== Oryza sativa Os02g0325100 26S proteasome regulatory subunit 6B homolog ==

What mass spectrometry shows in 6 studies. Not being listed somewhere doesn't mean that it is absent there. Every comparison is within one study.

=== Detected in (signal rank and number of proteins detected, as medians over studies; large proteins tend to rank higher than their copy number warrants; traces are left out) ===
  shoot (Oryza sativa with Rhizoctonia solani)  rank 500 of 4300 (1 study)
  shoot  rank 530 of 4300 (1 study)
  seed  rank 730 of 6000 (1 study)
  leaf  rank 830 of 7700 (4 studies, 490 to 2100)
  seedling  rank 950 of 4200 (1 study)

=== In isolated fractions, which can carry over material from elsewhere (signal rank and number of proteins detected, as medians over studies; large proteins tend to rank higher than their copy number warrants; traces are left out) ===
  shoot, extracellular vesicles (Oryza sativa with Rhizoctonia solani)  rank 730 of 3300 (1 study)
  shoot, extracellular vesicles  rank 790 of 3900 (1 study)